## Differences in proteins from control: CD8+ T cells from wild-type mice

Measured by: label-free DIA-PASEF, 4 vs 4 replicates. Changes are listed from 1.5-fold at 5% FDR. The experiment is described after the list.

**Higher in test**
  Rtn2 (Reticulon-2); 4-fold, 2/2 agree, q=0.05
  Cd68 (Macrosialin); 3.3-fold, 4/4 agree, q=0.02
  Lag3 (Lymphocyte activation gene 3 protein); 2.9-fold, 4/4 agree, q=2e-06
  Ndrg1 (Protein NDRG1); 2.8-fold, 4/4 agree, q=0.002
  Pdlim4 (PDZ and LIM domain protein 4); 2.5-fold, 4/4 agree, q=0.02
  Calcoco1 (Calcium-binding and coiled-coil domain-containing protein 1); 2.1-fold, 4/4 agree, q=0.002
  Tnfsf8 (Tumor necrosis factor ligand superfamily member 8); 2-fold, 4/4 agree, q=0.007
  Slc35f6 (Solute carrier family 35 member F6); 2-fold, 4/4 agree, q=0.02
  Snx9 (Sorting nexin-9); 2-fold, 4/4 agree, q=0.001
  Wdr45 (WD repeat domain phosphoinositide-interacting protein 4); 1.9-fold, 4/4 agree, q=0.002
  Ubald2 (UBA-like domain-containing protein 2); 1.9-fold, 4/4 agree, q=0.04
  Bckdha (2-oxoisovalerate dehydrogenase subunit alpha); 1.8-fold, 4/4 agree, q=0.007
  Bnip3l (BCL2/adenovirus E1B 19 kDa protein-interacting protein 3-like); 1.8-fold, 4/4 agree, q=0.02
  Tcp11l2 (T-complex protein 11-like protein 2); 1.8-fold, 4/4 agree, q=0.01
  Asah1 (Acid ceramidase); 1.7-fold, 4/4 agree, q=0.05
  Atg13 (Autophagy-related protein 13); 1.7-fold, 4/4 agree, q=0.005
  Ppfibp1 (Liprin-beta-1); 1.7-fold, 4/4 agree, q=0.05
  Ttc33 (Tetratricopeptide repeat protein 33); 1.7-fold, 4/4 agree, q=0.004
  Fbxl20 (F-box/LRR-repeat protein 20); 1.6-fold, 4/4 agree, q=0.01
  Mfge8 (Lactadherin); 1.6-fold, 4/4 agree, q=0.02
  Atg101 (Autophagy-related protein 101); 1.6-fold, 4/4 agree, q=0.01
  Cd44 (CD44 antigen); 1.6-fold, 4/4 agree, q=0.002
  Cir1 (Corepressor interacting with RBPJ 1); 1.6-fold, 4/4 agree, q=0.04
  Capg (capping protein (Actin filament), Gelsolin-like); 1.6-fold, 4/4 agree, q=0.01
  Klc4 (Kinesin light chain 4); 1.6-fold, 4/4 agree, q=0.02
  Rilpl2 (RILP-like protein 2); 1.5-fold, 4/4 agree, q=0.002
  Pc (Pyruvate carboxylase, mitochondrial); 1.5-fold, 4/4 agree, q=0.02
  Atg2a (Autophagy-related protein 2 homolog A); 1.5-fold, 4/4 agree, q=0.02

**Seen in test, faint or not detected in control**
  Pde4d (Phosphodiesterase); 4/4 replicates

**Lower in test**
  Gzmb (Granzyme B(G,H)); 2.8-fold, 4/4 agree, q=0.05
  Foxk1 (Forkhead box protein K1); 2.5-fold, 4/4 agree, q=0.002
  Rab28 (Ras-related protein Rab-28); 2.4-fold, 3/3 agree, q=0.03
  Nusap1 (Nucleolar and spindle-associated protein 1); 2.1-fold, 4/4 agree, q=0.007
  Ccnb1 (G2/mitotic-specific cyclin-B1); 2-fold, 4/4 agree, q=0.01
  Plk1 (Serine/threonine-protein kinase PLK1); 1.9-fold, 4/4 agree, q=0.02
  Art2b (T-cell ecto-ADP-ribosyltransferase 2); 1.9-fold, 4/4 agree, q=0.008
  Kifc1 (Kinesin-like protein KIFC1); 1.8-fold, 3/3 agree, q=0.03
  Mki67 (Proliferation marker protein Ki-67); 1.8-fold, 4/4 agree, q=0.008
  Hmmr (Hyaluronan mediated motility receptor); 1.8-fold, 4/4 agree, q=0.02
  H2-Bl (Histocompatibility 2, blastocyst); 1.8-fold, 4/4 agree, q=0.03
  Kif23 (Kinesin-like protein KIF23); 1.7-fold, 4/4 agree, q=0.02
  Incenp (Inner centromere protein); 1.7-fold, 4/4 agree, q=0.02
  Tpx2 (Targeting protein for Xklp2); 1.7-fold, 4/4 agree, q=0.02
  Racgap1 (Rac GTPase-activating protein 1); 1.7-fold, 4/4 agree, q=0.05
  Ltb (Lymphotoxin-beta); 1.7-fold, 4/4 agree, q=0.007
  Kif20a (Kinesin-like protein KIF20A); 1.7-fold, 4/4 agree, q=0.05
  Kif11 (Kinesin-like protein KIF11); 1.6-fold, 4/4 agree, q=0.02
  Gtse1 (G2 and S phase-expressed protein 1); 1.6-fold, 4/4 agree, q=0.03
  Fbxo5 (F-box only protein 5); 1.6-fold, 4/4 agree, q=0.02
  Rrm2 (Ribonucleoside-diphosphate reductase subunit M2); 1.6-fold, 4/4 agree, q=0.03
  Pclaf (PCNA-associated factor); 1.6-fold, 4/4 agree, q=0.02
  Ccna2 (Cyclin-A2); 1.6-fold, 4/4 agree, q=0.02
  Cdca3 (Cell division cycle-associated protein 3); 1.5-fold, 4/4 agree, q=0.02
  Ube2s (Ubiquitin-conjugating enzyme E2 S); 1.5-fold, 4/4 agree, q=0.05
  Kif15 (Kinesin-like protein KIF15); 1.5-fold, 4/4 agree, q=0.01
  Cdca8 (Borealin); 1.5-fold, 4/4 agree, q=0.006

The comparison: Foxk1 knockout vs wild type, CD3/CD28 stimulation for 24 h. CD8+ T cells lacking the forkhead transcription factor Foxk1 and wild-type CD8+ T cells were activated with anti-CD3/CD28 for 24 hours and compared. Around this time activated T cells begin to enter the cell cycle. Foxk1 is known to repress autophagy genes and to influence glucose metabolism in other cell types.

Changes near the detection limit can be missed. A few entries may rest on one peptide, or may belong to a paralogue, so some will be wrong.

Many mitotic proteins are lower in the Foxk1-deficient cells, including cyclin B1, PLK1, Ki-67, KIF11, TPX2 and cyclin A2, along with granzyme B. This points to slower entry into division at this time point. Autophagy-related proteins ATG13, ATG101, WDR45 and BNIP3L are higher, as are LAG3 and CD44.